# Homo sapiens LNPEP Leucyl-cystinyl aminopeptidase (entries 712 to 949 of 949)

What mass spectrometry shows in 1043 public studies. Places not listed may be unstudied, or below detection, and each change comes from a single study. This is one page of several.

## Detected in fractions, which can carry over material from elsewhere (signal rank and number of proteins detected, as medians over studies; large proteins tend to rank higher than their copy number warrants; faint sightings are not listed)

• pancreatic cancer cell lines, nucleus	#660 of 2800 (1 study)
• vascular smooth muscle cells, extracellular vesicles	#820 of 3900 (1 study)
• glomerulus, cellular fraction	#630 of 2300 (1 study)
• myoblasts, membranes	#740 of 3000 (1 study)
• glioblastoma cells, culture medium	#660 of 2300 (1 study)
• SK-N-BE(2)-C cells, plasma membrane	#1000 of 4900 (1 study)
• LAPC-4 cells, extracellular vesicles	#1100 of 5600 (1 study)
• IMR-5 cells, plasma membrane	#1000 of 4500 (1 study)
• K562 cells, lysosomal insoluble fraction	#930 of 3600 (1 study)
• engineered vascular tissue, soluble extract	#1400 of 8100 (1 study)
• HEK293 cells, mitochondria	#1400 of 7000 (2 studies, 1200 to 1500)
• rhabdomyosarcoma cells, membranes	#1100 of 4500 (1 study)
• PC-3 cells, extracellular vesicles	#1000 of 3600 (1 study)
• engineered vascular tissue, ECM-enriched extract (guanidine)	#1500 of 7800 (1 study)
• cerebral cortex, microvessels	#1400 of 6100 (1 study)

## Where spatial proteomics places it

• plasma membrane	U2OS cells
• Golgi apparatus, including endosome and lysosome (UniProt gives cell membrane and secreted)	HCC827 cells, MCF7 cells, NCI-H322 cells, U251 cells
• cytoplasm (UniProt gives cell membrane and secreted)	MRC-5 cells, fibroblasts

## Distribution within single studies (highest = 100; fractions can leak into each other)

• biliary tract cancer cell lines 100, kidney cancer cell lines 76, upper aerodigestive tract cancer cell lines 61, pleura cancer cell lines 60, down to bone cancer cell lines 23
• T47D cells 100, MCF7 cells 53, BT-20 cells 53, CAL-51 cells 51, down to SUM149PT cells 27
• SUM185PE cells 100, MDA-MB-231 cells 80, MDA-MB-453 cells 66, BT-549 cells 58, down to HCC1937 cells 40
• Kupffer cells 100, hepatic stellate cells 66, liver sinusoidal endothelial cells 18, hepatocytes 3
• foreskin fibroblasts 100, embryoid bodies 25, induced pluripotent stem cells 15
• RKO cells 100, HT-29 cells 60, induced pluripotent stem cells 22
• foreskin fibroblasts 100, embryoid bodies 55, embryonic stem cells 26
• foreskin fibroblasts 100, embryoid bodies 48, embryonic stem cells 28
• ACHN cells 100, Caki-1 cells 54, Caki-2 cells 52, ECRF24 cells 31, down to A-498 cells 27
• SEM cells cell surface 100, BEL-1 cells cell surface 72, SUP-B15 cells cell surface 62, TOM-1 cells cell surface 56, down to EBV B lymphoblastoid cells cell surface 28
• ME-1 cells 100, MV4-11 cells 91, EOL-1 cells 74, OCI-AML3 cells 67, down to RS4;11 cells 8
• SK-MEL-1 cells 100, SK-MEL-3 cells 94, SH-4 cells 89, RPMI-7951 cells 73, down to G-361 cells 21
• TALL-104 cells 100, Kasumi-10 cells 80, COG-LL-355h cells 80, COG-LL-356h cells 72, down to A3 cells 40
• iPSC-derived endothelial cells 100, HUVEC 75, induced pluripotent stem cells 8
• fractions of trophectoderm stem cells: nanovesicles 100, whole 43, extracellular vesicles 20
• Jurkat cells 100, CAL-33 cells 98, SK-N-AS cells 46, HEK293T cells 19
• RPE1 cells 100, U2OS cells 62, HCT116 cells 40, HEK293T cells 32
• HLF cells 100, HLE cells 80, SNU-387 cells 59, HuH-6 cells 37, down to Hep3B cells 16
• NCI-H2030 cells 100, SK-MEL-2 cells 78, MCF7 cells 69, NCI-H1975 cells 66, down to K562 cells 31
• Panc 10.05 cells 100, AsPC-1 cells 91, HPAC cells 69, SW1990 cells 61, down to MIA PaCa-2 cells 41
• GAMG cells 100, LNCaP cells 74, MCF7 cells 54, HepG2 cells 53, down to HEK293 cells 14
• HLF cells 100, HLE cells 80, SNU-387 cells 58, Huh-6 cells 37, down to Hep3B cells 16
• astrocytes 100, GIN31 cells 76, GIN8 cells 63, GIN28 cells 43
• NIH:OVCAR-3 cells 100, IGROV1 cells 74, SK-OV-3 cells 74, OVSAHO cells 64, down to KURAMOCHI cells 13
• NOMO-1 cells 100, K562 cells 44, MOLM-16 cells 41
• fractions of HEK293T cells: REEP5-positive ER membrane vesicles 100, microsomes 81, whole 23
• fractions of HEK293T cells: microsomes 100, SEC61b-positive ER membrane vesicles 84, whole 29
• fractions of MDA-MB-231 cells: motile vesicles 100, large extracellular vesicles 73, blebbisomes 54, small extracellular vesicles 34

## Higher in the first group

• human 22Rv1 prostate cancer cells; long-term zinc treatment vs untreated: 2.1× (n=3)
• human A673 Ewing sarcoma cells with doxycycline-inducible EWSR1-FLI1 shRNA; doxycycline-induced EWSR1-FLI1 knockdown vs untreated: 1.5× (n=3)
• extracellular vesicles isolated from human amniotic fluid; term vs second trimester gestation: 2.2× (n=6)
• chromatin fraction of human BLaER1 cells; 24 h after induction vs uninduced, both DMSO vehicle: 1.6× (n=3)
• purified blood neutrophil granulocytes from humans; chronic granulomatous disease vs healthy: 1.9× (n=5)
• purified blood neutrophil granulocytes from humans; leukocyte adhesion deficiency vs healthy: 2.2× (n=3)
• serum from mothers in a mother-infant cohort; delivery vs third trimester of pregnancy: 2.9× (n=22)
• human bone marrow-derived mesenchymal stromal cells expanded in culture; adipogenic differentiation (14 days) vs undifferentiated: 2.1× (n=5)
• human CD4+ T cells infected in vitro with wild-type HIV-1; tazemetostat vs DMSO, wild-type HIV-1 infection: 1.5× (n=6)
• chronically stimulated human primary CD8+ T cells expanded in culture; TWS119 (7 µmol/L) vs DMSO: 1.8× (n=3)
• primary human coronary artery endothelial cells cultured for 7 days; 1% O2 vs 20% O2 for 7 days: 1.8× (n=5)
• 10-week cortical organoids differentiated from human induced pluripotent stem cells vs human induced pluripotent stem cells (UCLiOO017-A-1 line); cortical organoids (BrainPhys medium) vs undifferentiated iPSCs: 2.5× (n=3)
• extracellular matrix purified from cultured human dermal fibroblasts with inducible shRNA, treated with sorbitol; doxycycline-induced anti-PRSS35 shRNA vs anti-PRSS35 shRNA without doxycycline (DMSO): 2.6× (n=3)
• adipocytes differentiated in culture from stromal vascular fraction cells of human subcutaneous adipose tissue; rosiglitazone vs solvent control: 1.7× (n=7)
• conditioned medium of human DiFi colorectal cancer cells; 3D bioreactor vs 2D plate culture, exomeres: 2.2× (n=3)
• embryoid bodies differentiated from human hi12 iPSCs vs human hi12 induced pluripotent stem cells; embryoid bodies vs iPSCs: 1.6× (n=3)
• embryoid bodies differentiated from human H9 embryonic stem cells vs human H9 embryonic stem cells; embryoid body differentiation vs undifferentiated stem cells: 1.9× (n=3)
• embryoid bodies differentiated from human HS980 embryonic stem cells vs human HS980 embryonic stem cells; embryoid body differentiation vs undifferentiated stem cells: 1.6× (n=3)
• human EW-7 Ewing sarcoma cells with doxycycline-inducible EWSR1-FLI1 shRNA; doxycycline-induced EWSR1-FLI1 knockdown vs untreated: 1.6× (n=3)
• human HCC827 lung adenocarcinoma cells; gefitinib-resistant HCC827/GR vs parental HCC827: 2× (n=3)
• human HEK293 cells; MRPS27 knockout vs wild type: 1.6× (n=4)
• human HEK cells with inducible His-tagged SPG7; doxycycline-induced SPG7 E409Q vs uninduced (DMSO): 1.5× (n=5)
• extracellular vesicles from human HEK-293T cells; TSPAN2 overexpression vs CD63 overexpression: 1.5× (n=3)
• hepatic progenitor cells (day 9 of differentiation) derived from human embryonic stem cells; HNF4A DNA-binding domain deletion vs wild type, at day 9: 1.6× (n=4)
• human HFFF-TERT fibroblasts, cell-surface glycoprotein enrichment; vaccinia virus infection (18 h) vs mock: 3.1× (n=2)
• human HL-60 acute myeloid leukemia cells; venetoclax-azacitidine resistant subline vs parental: 1.5× (n=4)
• human HMC3 microglial cells; narciclasine (24 h) vs DMSO: 1.6× (n=3)
• human HMC3 microglial cells; Torin2 (24 h) vs DMSO: 2.1× (n=3)
• human HT-1080 cells; PSTK knockout vs wild type: 2× (n=5)
• human HT-1080 cells; PSTK knockout vs wild type, both treated with BSO: 1.6× (n=5)
• human HT29 colorectal cancer cells; PHD2 and GSTP1 double knockout vs control: 1.8× (n=3)
• serum-free conditioned medium of human HTB94 chondrosarcoma cells; ADAM15 siRNA knockdown vs non-targeting control siRNA: 1.8× (n=3)
• human hTERT RPE-1 retinal pigment epithelial cells; ionizing radiation-induced senescence vs proliferating cells: 1.7× (n=4)
• induced hepatocytes differentiated from human iPSCs in culture vs human induced pluripotent stem cells; induced hepatocytes vs iPSCs, both control: 1.8× (n=5)
• human hiPSC-derived Ngn2-induced neurons vs human hiPSCs; Ngn2-induced neurons (18 days) vs hiPSCs: 28× (n=2)
• H9 human embryonic stem cells differentiating into induced neurons by NGN2 induction; day 1 vs day 0 of neuronal differentiation: 1.6× (n=2)
• H9 human embryonic stem cells differentiating into induced neurons by NGN2 induction; day 2 vs day 0 of neuronal differentiation: 2.1× (n=2)
• H9 human embryonic stem cells differentiating into induced neurons by NGN2 induction; day 4 vs day 0 of neuronal differentiation: 3.3× (n=2)
• H9 human embryonic stem cells differentiating into induced neurons by NGN2 induction; day 6 vs day 0 of neuronal differentiation: 3.5× (n=2); this study has 3 more such comparisons
• human iPSC-derived NGN2-induced glial-free excitatory neurons (igNeurons) differentiated from iPSCs; day 15 vs day 9 of differentiation: 1.8× (n=3)
• human iPSC-derived cells carrying doxycycline-inducible NGN2, cultured feeder-free; day 7 of neuronal induction vs undifferentiated iPSCs: 3.8× (n=3)
• human iPSC-derived cells carrying doxycycline-inducible NGN2, cultured feeder-free; day 14 of neuronal induction vs undifferentiated iPSCs: 4.5× (n=3)
• small extracellular vesicles from the supernatant of human iPSC-derived astrocytes; TNFα and IL-1β stimulation (14 days) vs unstimulated: 2× (n=5)
• human iPSC-derived endothelial cells vs human induced pluripotent stem cells; iPSC-derived endothelial cells (day 21) vs undifferentiated iPSCs: 12× (n=3)
• human induced pluripotent stem cells differentiated into keratinocytes in culture; day 17 of differentiation vs day 0: 6.6× (n=5)
• human KOLF2.1J iPSCs differentiated into neurons in culture; day 3 of neuronal differentiation vs undifferentiated iPSCs: 3.3× (n=5)
• human KOLF2.1J iPSCs differentiated into neurons in culture; day 7 of neuronal differentiation vs undifferentiated iPSCs: 3.6× (n=5)
• human KOLF2.1J iPSCs differentiated into neurons in culture; day 10 of neuronal differentiation vs undifferentiated iPSCs: 3.4× (n=5)
• human KOLF2.1J iPSCs differentiated into neurons in culture; day 14 of neuronal differentiation vs undifferentiated iPSCs: 4.6× (n=5); this study has 2 more such comparisons
• human Ff-I01 iPSCs differentiated into hepatocyte-like cells in 2D culture; day 4 of differentiation vs day 0 iPSCs: 2× (n=2)
• human Ff-I01 iPSCs differentiated into hepatocyte-like cells in 2D culture; day 7 of differentiation vs day 0 iPSCs: 2.7× (n=3)
• human Ff-I01 iPSCs differentiated into hepatocyte-like cells in 2D culture; day 9 of differentiation vs day 0 iPSCs: 3.8× (n=3)
• human Ff-I01 iPSCs differentiated into hepatocyte-like cells in 2D culture; day 11 of differentiation vs day 0 iPSCs: 5× (n=3); this study has 3 more such comparisons
• lysosomes isolated by Lyso-IP from human K562 CRISPRi cells (total lysosomal extract); ATP6V1E1 knockdown vs non-targeting control: 1.5× (n=3)
• liver tissue from patients with hepatocellular carcinoma; hepatocellular carcinoma tumor vs adjacent non-tumor tissue: 2.6× (n=124)
• human LUHMES cells differentiated towards neurons in culture; day 15 of differentiation vs day 0, wild type: 1.6× (n=3)
• cytosolic fraction of human MB135 myoblasts with inducible PABPN1 Ala16; doxycycline-induced expanded PABPN1 (Ala16) vs vehicle: 1.5× (n=3)
• human MDA-MB-231 breast cancer cells; palbociclib (7 days) vs DMSO, in serum-containing medium: 1.9× (n=2)
• human MDA-MB-231 breast cancer cells; palbociclib (7 days) vs DMSO, serum-free medium for the last 24 h: 1.7× (n=3)
• human MHH-ES-1 Ewing sarcoma cells with doxycycline-inducible EWSR1-FLI1 shRNA; doxycycline-induced EWSR1-FLI1 knockdown vs untreated: 1.6× (n=3)
• extracellular vesicles secreted by human MOLM-14 acute myeloid leukemia cells; 100 nM crenolanib vs DMSO control: 1.6× (n=3)
• extracellular vesicles secreted by human MOLM-14 acute myeloid leukemia cells; 10 nM crenolanib plus 50 nM HPI-1 vs DMSO control: 1.6× (n=3)
• human PANC-1 pancreatic cancer cells; RMC-7977 (168 h) vs DMSO: 1.7× (n=3)
• human PaTu-8902 pancreatic cancer cells; 500 nM brequinar (7 days) vs DMSO: 1.6× (n=3)
• human PaTu-8902 pancreatic cancer cells; 5 uM brequinar (7 days) vs DMSO: 1.5× (n=3)
• primary human retinal endothelial cells; miR-143 mimic vs scrambled control miRNA: 1.7× (n=4)
• human RPE1 cells arrested in G1 with palbociclib; palbociclib 6 days vs 2 days: 1.4× (n=3)
• human SH-SY5Y neuroblastoma cells; differentiated vs undifferentiated, wild type: 1.7× (n=3)
• skin tape strips from adults with moderate-to-severe atopic dermatitis, abrocitinib arm; abrocitinib 4 weeks vs before treatment, lesional skin: 2× (n=11)
• culture supernatant of human THP-1 cells; TNF plus cycloheximide (4 h) vs before treatment: 7.4× (n=4)
• culture supernatant of human THP-1 cells; TNF plus cycloheximide (24 h) vs before treatment: 8.2× (n=4)
• human TOV-112D ovarian cancer cells treated with transfection reagent; tRNALeu(TAA) transfection vs no tRNA, both with 100 nM camptothecin: 1.6× (n=3)
• human naive pluripotent stem cells differentiated in 2D culture toward trophectoderm; 2% DMSO vs N2B27 medium without DMSO: 2×
• human U-2 OS osteosarcoma cells; CPSF6 knockdown vs non-silencing control, both at 37 °C: 2.2× (n=4)
• human U-2 OS osteosarcoma cells; CPSF6 knockdown vs non-silencing control, both at 32 °C: 1.7× (n=4)
• human U-2 OS osteosarcoma cells; CPSF6 knockdown vs non-silencing control, both at 39 °C: 2.8× (n=4)
• human WERI-RB1 retinoblastoma cells; etoposide-resistant WERI-ETOR vs parental WERI-RB1: 1.9× (n=5)
• human WI-38 fibroblast cells; aging vs control: 1.9×
• human WPMY-1 prostate stromal cells; miR-141 overexpression vs scrambled control: 1.8× (n=3)

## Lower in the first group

• human 22Rv1 prostate cancer cells vs human RWPE-1 benign prostate epithelial cells; 22Rv1 prostate cancer cells vs benign RWPE-1 cells, both in MEM: 2× (n=3)
• human A1847 ovarian cancer cells; thalidomide-degrader-resistant vs parental: quantified only in parental (n=4)
• primary B cells isolated from human peripheral blood and cultured; EBV infection (2 days) vs uninfected: 1.3× (n=3)
• primary B cells isolated from human peripheral blood and cultured; EBV infection (4 days) vs uninfected: 1.5× (n=3)
• primary B cells isolated from human peripheral blood and cultured; EBV infection (7 days) vs uninfected: 1.4× (n=3)
• serum from mothers in a mother-infant cohort; 3 months postpartum vs third trimester of pregnancy: quantified only in third trimester (n=22)
• brain microvessels isolated from post-mortem human cortex; development group (neonates and infants) vs children and adults: 1.9× (n=10)
• human neocortex-derived neuroepithelial stem cell cultures; 30 days of differentiation vs undifferentiated stem cells: 4.4× (n=3)
• human neocortex-derived neuroepithelial stem cell cultures; 60 days of differentiation vs undifferentiated stem cells: 3.4× (n=3)
• human neocortex-derived neuroepithelial stem cell cultures; 90 days of differentiation vs undifferentiated stem cells: 3.4× (n=3)
• human neocortex-derived neuroepithelial stem cell cultures; 120 days of differentiation vs undifferentiated stem cells: 3.5× (n=2)
• mitochondria isolated from human HEK293T cells; CRISTA (SMIM26) knockout vs scramble control: 1.6× (n=4)
• human HEK293T cells; ATP5PD knockout vs wild type: 1.7× (n=3)
• human hematopoietic stem cells cultured ex vivo; day 11 vs day 7 of culture: quantified only in Day 7 (n=4)
• immature hepatocytes (day 16 of differentiation) derived from human embryonic stem cells; HNF4A DNA-binding domain deletion vs wild type, at day 16: 1.6× (n=4)
• human induced pluripotent stem cells 201B7 vs human dermal fibroblasts HDF1388 in culture; iPSC 201B7 vs parental dermal fibroblasts: 7.9× (n=3)
• human K562 cells with SNORD98 gene inactivated; PMA vs untreated, in SNORD98-inactivated cells: 1.6× (n=4)
• human K562 chronic myeloid leukemia cells and their imatinib-resistant derivative ImR; imatinib-resistant ImR vs parental K562, both drug-free: 1.6× (n=4)
• fresh-frozen tumour tissue from patients with liver or bile duct cancers; hepatocellular carcinoma vs intrahepatic cholangiocarcinoma on normal liver: 2.3× (n=6)
• membrane proteins from human lung adenocarcinoma cell lines; CL1-5 cell line vs CL1-0 cell line: 1.6× (n=3)
• monocyte-derived myeloid cells from healthy human blood donors vs monocytes from healthy human blood donors; M2 macrophages vs monocytes: 1.7× (n=3)
• monocyte-derived myeloid cells from healthy human blood donors; CAF-induced MDSC vs immature dendritic cells: 1.9× (n=3)
• human PC3 prostate cancer cells vs human RWPE-1 benign prostate epithelial cells; PC3 prostate cancer cells vs benign RWPE-1 cells, both in MEM: 2.1× (n=3)
• human prostate cancer cells; PDIA1 knockdown vs scrambled control: 2.9× (n=5)
• human ReNcell neural stem cells differentiated into neurons; day 18 vs day 0 of neuronal induction, 2D culture: 1.4× (n=2)
• human induced pluripotent stem cell-derived retinal pigment epithelium monolayers; 12 h after enzymatic dissociation vs undissociated monolayer: 1.4× (n=3)
• human induced pluripotent stem cell-derived retinal pigment epithelium monolayers; 48 h after enzymatic dissociation vs undissociated monolayer: 1.5× (n=3)
• sputum of people with cystic fibrosis; ELX/TEZ/IVA treatment vs baseline before treatment: 2.6× (n=23)
• in vitro stimulated primary human T cells; chronic vs acute stimulation at day 6: 2.9× (n=3)
• in vitro stimulated primary human T cells; chronic vs acute stimulation at day 8: 4.1× (n=3)

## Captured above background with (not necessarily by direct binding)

• streptavidin pull-downs from human 16HBE bronchial epithelial cells; CAR-BirA BioID vs control construct: quantified only in CAR-BirA (n=4)
• streptavidin pull-downs from human A2780 ovarian cancer cells expressing mycBirA*; mycBirA*-Rab25 vs mycBirA* alone: quantified only in Rab25 (n=4)
• anti-HA pull-downs from human A549 cells constitutively expressing HA-tagged proteins; HA-calnexin pull-down vs HA tag alone, mock-infected: quantified only in CNX mock (n=4)
• anti-HA pull-downs from human A549 cells expressing HA-tagged viral proteins; HA-SARS-CoV ORF3a pull-down vs control pull-down: quantified only in SARS ORF3a (n=4)
• PhastID proximity-labeling streptavidin pull-downs from human A549 cells; wild-type KRAS PhastID pull-down vs no-bait control: 140× (n=3)
• PhastID proximity-labeling streptavidin pull-downs from human A549 cells; KRAS G12C PhastID pull-down vs no-bait control: 230× (n=3)
• PhastID proximity-labeling streptavidin pull-downs from human A549 cells; KRAS G12D PhastID pull-down vs no-bait control: 120× (n=3)
• PhastID proximity-labeling streptavidin pull-downs from human A549 cells; KRAS G12V PhastID pull-down vs no-bait control: 15× (n=3)
• streptavidin pull-downs of surface proximity-biotinylated proteins from human BLM melanoma cells; anti-PD-L1 proximity biotinylation pull-down vs IgG1 isotype control: 3.5× (n=3)
• streptavidin pull-downs from sucrose-gradient fractions of human cells expressing MyrPalm-BirA*; biotin vs no biotin in MyrPalm-BirA* cells: quantified only in MyrPalm plus biotin (n=3)
• streptavidin pull-downs from sucrose-gradient fractions of human cells expressing MyrPalm-BirA* vs streptavidin pull-downs from sucrose-gradient fractions of human cells expressing BirA*; MyrPalm-BirA* with biotin vs non-targeted BirA*: quantified only in MyrPalm plus biotin (n=2)
• neutravidin pull-downs of clicked probe-labeled proteins from human epithelial cancer cells; x-alk-TA probe with UV vs without UV: 7× (n=4)
• lysosome immunoprecipitates (LysoIP, HA-tagged) from patient-derived glioblastoma stem-like cells vs FLAG-tag control immunoprecipitates from patient-derived glioblastoma stem-like cells; HA lysosome IP vs FLAG control IP, both DMSO-treated: quantified only in HA DMSO (n=4)
• anti-FLAG pull-downs from human HEK293 cells; FLAG-ACAD11 pull-down vs empty vector control pull-down: 18× (n=5)
• BirA*-FLAG bait BioID streptavidin pull-downs from human Flp-In T-REx 293 cells; Kir2.1 wild-type BioID vs transmembrane control BioID: 5.9× (n=3)
• BirA*-FLAG bait BioID streptavidin pull-downs from human Flp-In T-REx 293 cells; Kir2.1 Δ314-315 mutant BioID vs transmembrane control BioID: 4.8× (n=3)
• streptavidin pull-downs of APEX2-biotinylated proteins from human HEK293 Flp-In cells; DOR-APEX2 pull-down vs cytoplasmic GFP-APEX2 pull-down, both with non-targeting siRNA: 2.7× (n=3)
• streptavidin pull-downs of biotinylated proteins from human Flp-In T-REx 293 cells expressing TurboID fusions; TurboID-TMEM192 vs cytosolic TurboID-NES, both after starvation and replenishment: quantified only in TMEM192 replenished (n=3)
• lysosome immunoprecipitations from human 293T cells expressing tagged TMEM192; TMEM192-3xHA vs TMEM192-2xFLAG IP, in parental cells: quantified only in PAR HA LysoIP (n=4)
• lysosome immunoprecipitations from human 293T cells expressing tagged TMEM192; TMEM192-3xHA vs TMEM192-2xFLAG IP, in TECPR2 mutant cells: quantified only in MUT HA LysoIP (n=4)
• cell surface of human 293T cells; biotinylated glycoproteins vs non-biotinylated background, parental cells: 69× (n=4)
• cell surface of human 293T cells; biotinylated glycoproteins vs non-biotinylated background, TECPR2 mutant cells: 130× (n=4)
• acyl-biotin exchange pull-downs from human HEK293T cells; with hydroxylamine vs without hydroxylamine: quantified only in with hydroxylamine (n=2)
• streptavidin pull-downs of APEX2-biotinylated proteins from human HEK293T cells; endosome APEX2 (2xFYVE) vs cytosolic APEX2 (NES): 6.2× (n=3)
• streptavidin pull-downs of APEX2-biotinylated proteins from human HEK293T cells; late endosome/lysosome APEX2 (LAMTOR1) vs cytosolic APEX2 (NES): 2.7× (n=3)
• anti-FLAG pull-downs from human HEK293T cells co-expressing PLD3 and FICD; PLD3-FLAG pull-down vs untagged PLD3 control: quantified only in PLD3-FLAG bait (n=3)
• streptavidin pull-downs from ER membrane fractions of human HEK293T cells treated with oleic acid; TurboID-TMEM120A vs TurboID-NES: 4.4× (n=3)
• streptavidin pull-downs of biotinylated proteins from human Jurkat T cells; Kv1.3-TurboID fusion pull-down vs non-TurboID control pull-down: 27× (n=3)
• anti-FLAG pull-downs from human MDA-MB-231 cells; Flag-UBL3 pull-down vs Flag empty vector: 7.6× (n=3)
• anti-FLAG pull-downs from human MDA-MB-231 cells; Flag-UBL3 pull-down vs Flag-UBL3 C113/114A mutant pull-down: quantified only in Flag-UBL3 (n=3)
• streptavidin pull-downs from a human pancreatic cell line (KP4, Suit-2 or h6c7) expressing BirA* constructs; BirA*-KRasG12V pull-down vs BirA* alone, cells on plastic dishes: quantified only in KRas plastic (n=3)
• streptavidin pull-downs from patient-derived glioblastoma culture U3047MG; endocytosed biotinylated capture vs control capture, hypoxia: quantified only in Endocytosed hypoxia (n=3)
• streptavidin pull-downs from patient-derived glioblastoma culture U3017MG; endocytosed biotinylated capture vs control capture, hypoxia: quantified only in Endocytosed hypoxia (n=3)
• anti-HSP27 immunoprecipitations from human PC-3 prostate cancer cells; HSP27 immunoprecipitation vs beads-only control: 2.4× (n=3)
• surface-biotinylated proteins from human U-87 MG glioblastoma cells; biotin-labelled surface pull-down vs no-biotin control: quantified only in U87 biotin (n=3)
• streptavidin pull-downs from human U87MG glioma cells; endocytosed biotinylated capture vs control capture, normoxia: quantified only in Endocytosed normoxia (n=3)
• streptavidin pull-downs from human U87MG glioma cells; endocytosed biotinylated capture vs control capture, hypoxia: quantified only in Endocytosed hypoxia (n=3)
• streptavidin pull-downs of biotinylated proteins from human umbilical vein endothelial cells (HUVEC); Rab27a-APEX2 pull-down vs NES-APEX2 pull-down: 2.3× (n=3)

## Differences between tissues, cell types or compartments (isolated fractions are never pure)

• Homo sapiens extracellular vesicles; adipocyte-fraction EVs vs stromal vascular fraction EVs: 20× higher (n=11)
• Homo sapiens; primary adipocytes vs stromal vascular fraction: 1.8× higher (n=7)
• extracellular vesicles isolated by density gradient from postmortem brain tissue of individuals with Alzheimer's disease; density fraction 4 (endo-lysosomal-enriched EVs) vs fraction 1 (plasma membrane-enriched EVs): 2.2× higher (n=8)
• Homo sapiens CD4+ T cells; membrane/organelle fraction vs cytosol, resting cells: 2.7× higher (n=3)
• cortical brain tissue of healthy adult humans; isolated cerebral vessels vs bulk cortical tissue: 3.1× higher (n=4)
• conditioned medium of human DiFi colorectal cancer cells; exomeres vs extracellular vesicle pellet, 2D culture: 3.4× higher (n=3)
• conditioned medium of human DiFi colorectal cancer cells; exomeres vs extracellular vesicle pellet, 3D culture: 13× higher (n=3)
• conditioned medium of human DiFi colorectal cancer cells grown in a 3D hollow-fiber bioreactor; non-vesicular fraction vs small EVs: 6.9× lower (n=4)
• laser-capture microdissected formalin-fixed lung tissue from humans; fibroblastic foci vs IPF alveoli: 4.9× higher (n=12)
• Homo sapiens; fibroblasts vs iPSCs: 6.9× higher (n=3)
• Homo sapiens; foreskin fibroblasts vs H9 embryonic stem cells: 3.6× higher (n=3)
• Homo sapiens; foreskin fibroblasts vs HS980 embryonic stem cells: 3.3× higher (n=3)
• Homo sapiens HEK293 cells; plasma membrane vs whole cell lysate: 17× higher (n=3)
• human HEK293T cells expressing cleavable epitope-tagged REEP5; microsomes vs cell lysate: 3.3× higher (n=3)
• human HEK293T cells expressing cleavable epitope-tagged SEC61b; microsomes vs cell lysate: 3.1× higher (n=3)
• Homo sapiens; hepatic stellate cells vs hepatocytes: 19× higher (n=3)
• Homo sapiens; HLE cells vs PH5CH hepatocytes: 3.1× higher (n=3)
• Homo sapiens; HT-29 cells vs iPSCs: 2.8× higher (n=3)
• Homo sapiens; HUVECs vs iPSCs: 9.6× higher (n=3)
• extracellular vesicles from conditioned medium of human Jurkat cells; 100,000 g pellet vs 10,000 g pellet: 2.7× higher (n=3)
• Homo sapiens; KURAMOCHI vs OVSAHO cells: 4.9× lower (n=6)
• Homo sapiens; KURAMOCHI vs NIHOVCAR3 cells: 7.7× lower (n=6)
• Homo sapiens; KURAMOCHI vs CAOV3 cells: 4.6× lower (n=6)
• Homo sapiens; liver sinusoidal endothelial cells vs hepatocytes: 5× higher (n=3)
• Homo sapiens; low-density vs normal-density neutrophils, both after surgery: 6.8× higher (n=4)
• extracellular vesicles from human MDA-MB-231 breast cancer cells; MoVes vs small EVs: 3× higher (n=3)
• Homo sapiens; islets vs exocrine tissue, non-pregnant: 1.7× higher (n=6)
• Homo sapiens; RKO cells vs iPSCs: 4.6× higher (n=3)
• Homo sapiens trophectoderm stem cells; extracellular vesicles vs whole cell lysate: 1.7× lower (n=6)

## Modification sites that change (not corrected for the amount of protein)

• S80 phosphorylation (Q9UIQ6): human HaCaT cells; 10% serum (10 min) vs untreated: 4.1× higher (n=4)
• S80 phosphorylation (Q9UIQ6): human retinal pigment epithelial cells; USP7 inhibitor (2 h) vs untreated: 2.2× lower (n=3)
• S80 phosphorylation (Q9UIQ6): human retinal pigment epithelial cells; okadaic acid vs untreated: 1.8× lower (n=3)
• S80 phosphorylation (Q9UIQ6): human RPE1 epithelial cells; DYRK1B-SFB overexpression (doxycycline, 36 h) vs DYRK1B control line: 1.7× higher (n=2)
• S80 phosphorylation (Q9UIQ6): human skin-derived mast cells cultured from skin; SCF (30 min) vs untreated: 2.4× higher (n=3)
• S80 phosphorylation (Q9UIQ6): human skin-derived mast cells cultured from skin; SCF (8 min) vs untreated: 5.1× higher (n=3)
• S80 phosphorylation (Q9UIQ6): human skin-derived mast cells cultured from foreskin tissue; SCF (30 min) vs untreated: 2.4× higher (n=3)
• S91 phosphorylation (Q9UIQ6): human hepatocellular carcinoma cells, phosphopeptide-enriched; glucagon vs vehicle: 4.1× higher (n=4)
• S91 phosphorylation (Q9UIQ6): human ML-1 cells; 10% serum (10 min) vs untreated: 3× higher (n=4)
• S91 phosphorylation (Q9UIQ6): human PANC-1 pancreatic carcinoma cells; vvDD-IL2 vaccinia virus infection vs mock: 1.8× higher (n=4)
• S91 phosphorylation (Q9UIQ6): human RPE1 epithelial cells; DYRK1B-SFB overexpression (doxycycline, 36 h) vs DYRK1B control line: 1.7× higher (n=2)
• Y46 phosphotyrosine (Q9UIQ6): orthotopic xenograft tumours of human HPAF-II pancreatic cancer cells in NSG mice; ETC-159 (56 h) vs vehicle: 2× higher (n=5)
• Y70 tyrosine phosphorylation (Q9UIQ6): human DOHH2 B-cell lymphoma cells; CSK inhibitor (15 min) vs DMSO: 2.1× higher (n=3)
• Y70 tyrosine phosphorylation (Q9UIQ6): human HBL1 B-cell lymphoma cells; CSK inhibitor (15 min) vs DMSO: 2.6× higher (n=3)
• Y70 tyrosine phosphorylation (Q9UIQ6): human HBL1 B-cell lymphoma cells; CSK inhibitor (120 min) vs DMSO: 1.8× higher (n=3)
• Y70 phosphorylation (Q9UIQ6): human SW620 colorectal carcinoma cells; regorafenib, selumetinib, vemurafenib and GDC-0994 combination vs vehicle: 2× higher (n=2)